== EHBP1L1 – EH domain binding protein 1 like 1 in Sus scrofa [A0A5G2QHU5] ==

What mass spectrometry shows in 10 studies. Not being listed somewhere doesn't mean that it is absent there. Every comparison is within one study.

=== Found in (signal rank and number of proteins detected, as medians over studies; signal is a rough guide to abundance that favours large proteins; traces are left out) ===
  skeletal muscle | no. 320 of 780 (1 study)
  longissimus dorsi muscle | no. 810 of 5100 (1 study)
  blood plasma | no. 720 of 1000 (1 study)
  fermented sausage (Sus scrofa with Lactococcus lactis) | no. 1100 of 1900 (1 study)
  lung | no. 2000 of 6100 (1 study)
  skeletal muscle | no. 1600 of 3000 (1 study)
  proximal colon | no. 2200 of 3500 (1 study)
  lung | no. 2600 of 4600 (1 study)
  endometrium | no. 3400 of 5100 (1 study)
  left ventricle | no. 3500 of 5000 (1 study)